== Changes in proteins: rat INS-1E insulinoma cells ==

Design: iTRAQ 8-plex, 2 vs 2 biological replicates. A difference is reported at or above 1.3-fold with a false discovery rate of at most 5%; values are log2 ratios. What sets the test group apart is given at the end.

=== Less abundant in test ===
Wbp5 (Protein Wbp5): -2.7, 2/2 agree, q=0.003; Zfand5 (AN1-type zinc finger protein 5): -2.7, 2/2 agree, q=0.001; Ccnd2 (Cyclin D2, isoform CRA_d): -2.2, 2/2 agree, q=0.004; Srebf2 (Sterol regulatory element-binding protein 2): -2.1, 2/2 agree, q=0.003; Rnf187 (E3 ubiquitin-protein ligase RNF187): -1.9, 2/2 agree, q=0.003; Pofut2 (Protein O-fucosyltransferase 2 (Predicted), isoform CRA_a): -1.9, 2/2 agree, q=0.003; S100a10 (Protein S100-A10): -1.9, 2/2 agree, q=0.009; Sumf2 (Protein Sumf2): -1.9, 2/2 agree, q=0.003; Iapp (Islet amyloid polypeptide): -1.9, 2/2 agree, q=0.003; Fam115a (Protein Fam115a): -1.8, 2/2 agree, q=0.003; App (Amyloid-beta precursor protein): -1.8, 2/2 agree, q=0.003.
Enc1 (Nuclear restricted protein in brain): -1.7, 2/2 agree, q=0.003; Serf2 (Protein Serf2): -1.7, 2/2 agree, q=0.003; Itm2c (Integral membrane protein 2C): -1.5, 2/2 agree, q=0.004; F1M582 (Uncharacterized protein): -1.5, 2/2 agree, q=0.004; Stmn3 (Stathmin): -1.5, 2/2 agree, q=0.004; Ntrk1 (High affinity nerve growth factor receptor): -1.5, 2/2 agree, q=0.004; Ube2s (Ubiquitin-conjugating enzyme E2 S): -1.4, 2/2 agree, q=0.009; LOC100912469 (Protein LOC100912469): -1.4, 2/2 agree, q=0.006; Disp2 (Dispatched homolog 2 (Drosophila) (Predicted), isoform CRA_d): -1.3, 2/2 agree, q=0.01; Mrfap1 (MORF4 family-associated protein 1): -1.3, 2/2 agree, q=0.009; Hmgcr (3-hydroxy-3-methylglutaryl-coenzyme A reductase): -1.3, 2/2 agree, q=0.009.
RGD1310313 (Protein RGD1310313): -1.3, 2/2 agree, q=0.01; Aplp2 (Amyloid-like protein 2): -1.3, 2/2 agree, q=0.01; Foxred2 (Protein Foxred2): -1.3, 2/2 agree, q=0.008; Cib1 (Calcium and integrin-binding protein 1): -1.3, 2/2 agree, q=0.009; Trim35 (E3 ubiquitin-protein ligase TRIM35): -1.2, 2/2 agree, q=0.01; LOC683077 (LOC683077 protein): -1.2, 2/2 agree, q=0.02; Clstn3 (Calsyntenin-3): -1.2, 2/2 agree, q=0.009; Adam17 (A disintegrin and metalloproteinase domain 17 (Tumor necrosis factor, alpha, converting enzyme), isoform CRA_a): -1.2, 2/2 agree, q=0.01; Sesn2 (Protein Sesn2): -1.2, 2/2 agree, q=0.02; Maged1 (Melanoma-associated antigen D1): -1.2, 2/2 agree, q=0.05; Btg3 (B-cell translocation gene 3, isoform CRA_b): -1.1, 2/2 agree, q=0.01.
C2cd4b (Protein C2cd4b): -1.1, 2/2 agree, q=0.01; LOC501282 (Protein LOC501282): -1.1, 2/2 agree, q=0.01; LOC100910646 (Protein LOC100910646): -1.1, 2/2 agree, q=0.02; Morf4l2 (Mortality factor 4-like protein 2): -1.1, 2/2 agree, q=0.02; Txndc15 (Thioredoxin domain-containing protein 15): -1.1, 2/2 agree, q=0.02; Il6st (Interleukin-6 receptor subunit beta): -1.1, 2/2 agree, q=0.01; Ect2 (Protein Ect2): -1.1, 2/2 agree, q=0.02; Sema4b (Protein Sema4b): -1.0, 2/2 agree, q=0.02; Zfyve27 (Protrudin): -1.0, 2/2 agree, q=0.02; Kirrel3 (Protein Kirrel3): -1.0, 2/2 agree, q=0.02; RT1-CE16 (Uncharacterized protein): -1.0, 2/2 agree, q=0.02.
Klhl7 (Kelch-like protein 7): -1.0, 2/2 agree, q=0.03; Hap1 (Huntingtin-associated protein 1): -1.0, 2/2 agree, q=0.03; Stmn2 (Stathmin-2): -1.0, 2/2 agree, q=0.02; Krt8 (Keratin, type II cytoskeletal 8): -1.0, 2/2 agree, q=0.02; Bsg (Basigin): -1.0, 2/2 agree, q=0.03; Gtse1 (Protein Gtse1): -1.0, 2/2 agree, q=0.02; Prkcsh (Protein Prkcsh): -0.9, 2/2 agree, q=0.03; P4htm (Protein P4htm): -0.9, 2/2 agree, q=0.02; P4ha2 (Procollagen-proline, 2-oxoglutarate 4-dioxygenase (Proline 4-hydroxylase), alpha II polypeptide (Predicted), isoform CRA_a): -0.9, 2/2 agree, q=0.03; Pdzk1ip1 (PDZK1-interacting protein 1): -0.9, 2/2 agree, q=0.03; Zc3hav1 (RCG27903, isoform CRA_b): -0.9, 2/2 agree, q=0.05.
Rtf2 (Replication termination factor 2): -0.9, 2/2 agree, q=0.03; Mmp24 (Matrix metalloproteinase-24): -0.9, 2/2 agree, q=0.05; Plk1 (Serine/threonine-protein kinase PLK1): -0.8, 2/2 agree, q=0.05; Ggnbp2 (Gametogenetin-binding protein 2): -0.8, 2/2 agree, q=0.04; Ccpg1 (Cell cycle progression 1 (Predicted), isoform CRA_b): -0.8, 2/2 agree, q=0.05.

The comparison: thapsigargin 200 nM (4 h) vs untreated. INS-1E cells are a rat insulinoma line that secretes insulin and serves as a β-cell model. Thapsigargin inhibits the SERCA calcium pump, depleting calcium from the endoplasmic reticulum and inducing ER stress, which among other things slows general protein translation. Here cells exposed to 200 nM thapsigargin for 4 hours are compared with cells harvested at the start of exposure.

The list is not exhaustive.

Decreases dominate at this early time. Cyclin D2, SREBP2, islet amyloid polypeptide and amyloid precursor protein are among those that fall, a pattern that fits rapid loss of short-lived and secretory-pathway proteins when translation is curbed. The comparison is against the 0 h sample, not time-matched untreated cells.